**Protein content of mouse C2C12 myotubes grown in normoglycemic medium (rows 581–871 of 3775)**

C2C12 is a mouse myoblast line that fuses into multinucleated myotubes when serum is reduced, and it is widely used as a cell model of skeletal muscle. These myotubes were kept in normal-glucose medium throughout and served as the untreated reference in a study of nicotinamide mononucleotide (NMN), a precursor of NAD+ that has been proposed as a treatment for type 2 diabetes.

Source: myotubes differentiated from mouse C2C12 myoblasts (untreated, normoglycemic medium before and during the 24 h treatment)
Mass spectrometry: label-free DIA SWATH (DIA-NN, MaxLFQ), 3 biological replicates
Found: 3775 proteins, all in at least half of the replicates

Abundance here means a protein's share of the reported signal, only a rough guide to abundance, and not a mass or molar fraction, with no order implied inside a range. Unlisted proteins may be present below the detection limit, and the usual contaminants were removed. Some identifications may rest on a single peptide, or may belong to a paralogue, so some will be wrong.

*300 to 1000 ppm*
Symbol	Protein name
Abce1	ATP-binding cassette sub-family E member 1
Acad9	Complex I assembly factor ACAD9, mitochondrial
Acads	Short-chain specific acyl-CoA dehydrogenase, mitochondrial
Acadvl	Very long-chain specific acyl-CoA dehydrogenase, mitochondrial
Acat1	Acetyl-CoA acetyltransferase, mitochondrial
Acot9	Acyl-coenzyme A thioesterase 9, mitochondrial
Actr2	Actin-related protein 2
Adh5	Alcohol dehydrogenase class-3
Agpat4	1-acyl-sn-glycerol-3-phosphate acyltransferase delta
Ak2	Adenylate kinase 2, mitochondrial
Akr1b8	Aldose reductase-related protein 2
Anp32a	Acidic leucine-rich nuclear phosphoprotein 32 family member A
Anp32e	Acidic leucine-rich nuclear phosphoprotein 32 family member E
Anxa8	Annexin A8
Arcn1	Coatomer subunit delta
Ass1	Argininosuccinate synthase
Atp1a1	Sodium/potassium-transporting ATPase subunit alpha-1
Atp2a2	Sarcoplasmic/endoplasmic reticulum calcium ATPase 2
Atp5me	ATP synthase F(0) complex subunit e, mitochondrial
Atp6v1b2	V-type proton ATPase subunit B, brain isoform
Bsg	Basigin
C1qbp	Complement component 1 Q subcomponent-binding protein, mitochondrial
Cacybp	Calcyclin-binding protein
Cdc37	Hsp90 co-chaperone Cdc37
Cdv3	Protein CDV3
Cgas	Cyclic GMP-AMP synthase
Clta	Clathrin light chain A
Cops4	COP9 signalosome complex subunit 4
Cox5a	Cytochrome c oxidase subunit 5A, mitochondrial
Cox6b1	Cytochrome c oxidase subunit 6B1
Cox6c	Cytochrome c oxidase subunit 6C
Cpsf7	Cleavage and polyadenylation specificity factor subunit 7
Cryab	Alpha-crystallin B chain
Ctnnd1	Catenin delta-1
Cyb5a	Cytochrome b5
Dbi	Acyl-CoA-binding protein
Ddah2	Putative hydrolase DDAH2
Ddb1	DNA damage-binding protein 1
Ddx17	Probable ATP-dependent RNA helicase DDX17
Ddx3x	ATP-dependent RNA helicase DDX3X
Ddx6	Probable ATP-dependent RNA helicase DDX6
Decr1	2,4-dienoyl-CoA reductase [(3E)-enoyl-CoA-producing], mitochondrial
Dhrs1	Dehydrogenase/reductase SDR family member 1
Dhx58	ATP-dependent RNA helicase DHX58
Dhx9	ATP-dependent RNA helicase A
Echs1	Enoyl-CoA hydratase, mitochondrial
Eif2s2	Eukaryotic translation initiation factor 2 subunit 2
Eif3b	Eukaryotic translation initiation factor 3 subunit B
Eif3e	Eukaryotic translation initiation factor 3 subunit E
Eif3f	Eukaryotic translation initiation factor 3 subunit F
Elob	Elongin-B
Eloc	Elongin-C
Epb41l2	Band 4.1-like protein 2
Eprs1	Bifunctional glutamate/proline--tRNA ligase
Ezr	Ezrin
Faf2	FAS-associated factor 2
Fhl2	Four and a half LIM domains protein 2
Fhl3	Four and a half LIM domains protein 3
Fkbp11	Peptidyl-prolyl cis-trans isomerase FKBP11
Fkbp4	Peptidyl-prolyl cis-trans isomerase FKBP4
G3bp1	Ras GTPase-activating protein-binding protein 1
G6pdx	Glucose-6-phosphate 1-dehydrogenase X
Gaa	Lysosomal alpha-glucosidase
Gars1	Glycine--tRNA ligase
Gatm	Glycine amidinotransferase, mitochondrial
Gdi1	Rab GDP dissociation inhibitor alpha
Glod4	Glyoxalase domain-containing protein 4
Got1	Aspartate aminotransferase, cytoplasmic
Gpd2	Glycerol-3-phosphate dehydrogenase, mitochondrial
Gsta4	Glutathione S-transferase A4
Hars1	Histidine--tRNA ligase, cytoplasmic
Hnrnph1	Heterogeneous nuclear ribonucleoprotein H
Hnrnpl	Heterogeneous nuclear ribonucleoprotein L
Hnrnpll	Heterogeneous nuclear ribonucleoprotein L-like
Hpcal1	Hippocalcin-like protein 1
Hsd17b10	3-hydroxyacyl-CoA dehydrogenase type-2
Hspa1l	Heat shock 70 kDa protein 1-like
Iars1	Isoleucine--tRNA ligase, cytoplasmic
Idh3a	Isocitrate dehydrogenase [NAD] subunit alpha, mitochondrial
Ifi202	Interferon-activable protein 202
Impdh1	Inosine-5'-monophosphate dehydrogenase 1
Impdh2	Inosine-5'-monophosphate dehydrogenase 2
Ipo5	Importin-5
Lamp2	Lysosome-associated membrane glycoprotein 2
Lman2	Vesicular integral-membrane protein VIP36
Lmnb2	Lamin-B2
Lpp	Lipoma-preferred partner homolog
Map1b	Microtubule-associated protein 1B
Mapk1	Mitogen-activated protein kinase 1
Mbd2	Methyl-CpG-binding domain protein 2
Myh3	Myosin-3
Mylpf	
Ndrg1	Protein NDRG1
Ndufa13	NADH dehydrogenase [ubiquinone] 1 alpha subcomplex subunit 13
Ndufa6	NADH dehydrogenase [ubiquinone] 1 alpha subcomplex subunit 6
Nedd4	E3 ubiquitin-protein ligase NEDD4
Nedd4l	E3 ubiquitin-protein ligase NEDD4-like
Nnt	NAD(P) transhydrogenase, mitochondrial
Nono	Non-POU domain-containing octamer-binding protein
Npepps	Puromycin-sensitive aminopeptidase
Nptn	Neuroplastin
Nucb1	Nucleobindin-1
Nutf2	Nuclear transport factor 2
Oat	Ornithine aminotransferase, mitochondrial
Otub1	Ubiquitin thioesterase OTUB1
Pafah1b3	Platelet-activating factor acetylhydrolase IB subunit alpha1
Paics	Bifunctional phosphoribosylaminoimidazole carboxylase/phosphoribosylaminoimidazole succinocarboxamide synthetase
Pak2	Serine/threonine-protein kinase PAK 2
Pbdc1	Protein PBDC1
Pdlim7	PDZ and LIM domain protein 7
Pgrmc1	Membrane-associated progesterone receptor component 1
Pklr	Pyruvate kinase PKLR
Pmm2	Phosphomannomutase 2
Pnp	Purine nucleoside phosphorylase
Ppp1ca	Serine/threonine-protein phosphatase PP1-alpha catalytic subunit
Prmt1	Protein arginine N-methyltransferase 1
Prpf19	Pre-mRNA-processing factor 19
Psmb3	Proteasome subunit beta type-3
Psmb5	Proteasome subunit beta type-5
Psmc4	26S proteasome regulatory subunit 6B
Psmc6	26S proteasome regulatory subunit 10B
Psmd1	26S proteasome non-ATPase regulatory subunit 1
Psmd12	26S proteasome non-ATPase regulatory subunit 12
Psmd13	26S proteasome non-ATPase regulatory subunit 13
Psme2	Proteasome activator complex subunit 2
Ptpa	Serine/threonine-protein phosphatase 2A activator
Rab18	Ras-related protein Rab-18
Rab1b	Ras-related protein Rab-1B
Rab2a	Ras-related protein Rab-2A
Rab33b	Ras-related protein Rab-33B
Rac1	Ras-related C3 botulinum toxin substrate 1
Ranbp1	Ran-specific GTPase-activating protein
Ranbp3	Ran-binding protein 3
Rpl19	Large ribosomal subunit protein eL19
Rpl35a	Large ribosomal subunit protein eL33
Rps17	Small ribosomal subunit protein eS17
Rps23	Small ribosomal subunit protein uS12
Rps27l	Small ribosomal subunit protein eS27-like
Ruvbl1	RuvB-like 1
Serbp1	SERPINE1 mRNA-binding protein 1
Sf3a1	Splicing factor 3A subunit 1
Sfpq	Splicing factor, proline- and glutamine-rich
Sgta	Small glutamine-rich tetratricopeptide repeat-containing protein alpha
Slc29a1	Equilibrative nucleoside transporter 1
Snrnp200	U5 small nuclear ribonucleoprotein 200 kDa helicase
Snrnp70	U1 small nuclear ribonucleoprotein 70 kDa
Snrpd1	Small nuclear ribonucleoprotein Sm D1
Snrpe	Small nuclear ribonucleoprotein E
Snx3	Sorting nexin-3
Sod2	Superoxide dismutase [Mn], mitochondrial
Sptbn1	Spectrin beta chain, non-erythrocytic 1
Srsf9	Serine/arginine-rich splicing factor 9
Ssb	Lupus La protein homolog
Strap	Serine-threonine kinase receptor-associated protein
Sub1	Activated RNA polymerase II transcriptional coactivator p15
Taldo1	Transaldolase
Tars1	Threonine--tRNA ligase 1, cytoplasmic
Tbc1d17	TBC1 domain family member 17
Thop1	Thimet oligopeptidase
Tmed10	Transmembrane emp24 domain-containing protein 10
Tnni1	Troponin I, slow skeletal muscle
Tnnt2	Troponin T, cardiac muscle
Tor1aip1	Torsin-1A-interacting protein 1
Tpd52l2	Tumor protein D54
Trim28	Transcription intermediary factor 1-beta
Tspo	Translocator protein
Tuba4a	Tubulin alpha-4A chain
Tubb3	Tubulin beta-3 chain
Tubb4a	Tubulin beta-4A chain
Tufm	Elongation factor Tu, mitochondrial
U2af1	Splicing factor U2AF 35 kDa subunit
Uso1	General vesicular transport factor p115
Vars1	Valine--tRNA ligase
Vcpip1	Deubiquitinating protein VCPIP1

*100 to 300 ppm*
Symbol	Description
Actn3	Alpha-actinin-3
Adk	Adenosine kinase
Aldh18a1	Delta-1-pyrroline-5-carboxylate synthase
Atp2b1	Plasma membrane calcium-transporting ATPase 1
Blvra	Biliverdin reductase A
Cad	Multifunctional protein CAD
Camk2g	Calcium/calmodulin-dependent protein kinase type II subunit gamma
Cd47	Leukocyte surface antigen CD47
Cltb	Clathrin light chain B
Cnbp	CCHC-type zinc finger nucleic acid binding protein
Cnpy2	Protein canopy homolog 2
Col6a1	Collagen alpha-1(VI) chain
Copg1	Coatomer subunit gamma-1
Cse1l	Exportin-2
Csnk2a1	Casein kinase II subunit alpha
Ctnna1	Catenin alpha-1
Cul3	Cullin-3
Dad1	Dolichyl-diphosphooligosaccharide--protein glycosyltransferase subunit DAD1
Ddx42	ATP-dependent RNA helicase DDX42
Derl1	Derlin-1
Dynlrb1	Dynein light chain roadblock-type 1
Eif2ak2	Interferon-induced, double-stranded RNA-activated protein kinase
Eif3l	Eukaryotic translation initiation factor 3 subunit L
Eif4e	Eukaryotic translation initiation factor 4E
Ergic1	Endoplasmic reticulum-Golgi intermediate compartment protein 1
Esyt1	Extended synaptotagmin-1
Fermt2	Fermitin family homolog 2
Fkbp2	Peptidyl-prolyl cis-trans isomerase FKBP2
Fkbp9	Peptidyl-prolyl cis-trans isomerase FKBP9
Flot1	Flotillin-1
Fn1	Fibronectin
Gatd3	Glutamine amidotransferase-like class 1 domain-containing protein 3, mitochondrial
Glrx3	Glutaredoxin-3
Gnao1	Guanine nucleotide-binding protein G(o) subunit alpha
Gpx1	Glutathione peroxidase 1
Grpel1	GrpE protein homolog 1, mitochondrial
Hdgf	Hepatoma-derived growth factor
Hm13	Signal peptide peptidase
Hnrnpdl	Heterogeneous nuclear ribonucleoprotein D-like
Hprt1	Hypoxanthine-guanine phosphoribosyltransferase
Hsph1	Heat shock protein 105 kDa
Irgm1	Immunity-related GTPase family M protein 1
Itga5	Integrin alpha-5
Itga7	Integrin alpha-7
Kdelr1	ER lumen protein-retaining receptor 1
Khdrbs1	KH domain-containing, RNA-binding, signal transduction-associated protein 1
Lars1	Leucine--tRNA ligase, cytoplasmic
Lims1	LIM and senescent cell antigen-like-containing domain protein 1
Lrpap1	Alpha-2-macroglobulin receptor-associated protein
Mlec	Malectin
Mtatp8	ATP synthase F(0) complex subunit 8
Mtch2	Mitochondrial carrier homolog 2
Ndufv2	NADH dehydrogenase [ubiquinone] flavoprotein 2, mitochondrial
Nup155	Nuclear pore complex protein Nup155
Ostc	Oligosaccharyltransferase complex subunit OSTC
Pafah1b1	Platelet-activating factor acetylhydrolase IB subunit beta
Pdcd6ip	Programmed cell death 6-interacting protein
Pdlim1	PDZ and LIM domain protein 1
Pdlim5	PDZ and LIM domain protein 5
Pfdn6	Prefoldin subunit 6
Pgp	Glycerol-3-phosphate phosphatase
Pgrmc2	Membrane-associated progesterone receptor component 2
Plin3	Perilipin-3
Pls1	Plastin-1
Pnpla2	Patatin-like phospholipase domain-containing protein 2
Pnpt1	Polyribonucleotide nucleotidyltransferase 1, mitochondrial
Ppfibp1	Liprin-beta-1
Prpf40a	Pre-mRNA-processing factor 40 homolog A
Psmb7	Proteasome subunit beta type-7
Psmc5	26S proteasome regulatory subunit 8
Psmd11	26S proteasome non-ATPase regulatory subunit 11
Ptbp2	Polypyrimidine tract-binding protein 2
Ptgs1	Prostaglandin G/H synthase 1
Qars1	Glutamine--tRNA ligase
Rab21	Ras-related protein Rab-21
Rab31	Ras-related protein Rab-31
Raly	RNA-binding protein Raly
Rangap1	Ran GTPase-activating protein 1
Rnf213	E3 ubiquitin-protein ligase RNF213
Rpl21	Large ribosomal subunit protein eL21
Rpl24	Large ribosomal subunit protein eL24
Rpl35	Large ribosomal subunit protein uL29
Rps27	Small ribosomal subunit protein eS27
Rptor	Regulatory-associated protein of mTOR
Sarnp	SAP domain-containing ribonucleoprotein
Scpep1	Retinoid-inducible serine carboxypeptidase
Sec13	Protein SEC13 homolog
Sf3b3	Splicing factor 3B subunit 3
Sh3gl1	Endophilin-A2
Slc25a24	Mitochondrial adenyl nucleotide antiporter SLC25A24
Slc35b2	Adenosine 3'-phospho 5'-phosphosulfate transporter 1
Snx2	Sorting nexin-2
Snx6	Sorting nexin-6
Sri	Sorcin
Stat2	Signal transducer and activator of transcription 2
Stmn1	Stathmin
Tars3	Threonine--tRNA ligase 2, cytoplasmic
Tjp1	Tight junction protein 1
Tm9sf3	Transmembrane 9 superfamily member 3
Tmed9	Transmembrane emp24 domain-containing protein 9
Tmx3	Protein disulfide-isomerase TMX3
Tnnc1	Troponin C, slow skeletal and cardiac muscles
Trim72	Tripartite motif-containing protein 72
Tuba1c	Tubulin alpha-1C chain
Twf1	Twinfilin-1
Txn2	Thioredoxin, mitochondrial
U2af2	Splicing factor U2AF 65 kDa subunit
Ube2i	SUMO-conjugating enzyme UBC9
Ube3a	Ubiquitin-protein ligase E3A
Uqcrc2	Cytochrome b-c1 complex subunit 2, mitochondrial
Uqcrh	Cytochrome b-c1 complex subunit 6, mitochondrial
Uqcrq	Cytochrome b-c1 complex subunit 8
Usp14	Ubiquitin carboxyl-terminal hydrolase 14
Usp8	Ubiquitin carboxyl-terminal hydrolase 8
Vdac3	Non-selective voltage-gated ion channel VDAC3
Vps26a	Vacuolar protein sorting-associated protein 26A
Zfp36l1	mRNA decay activator protein ZFP36L1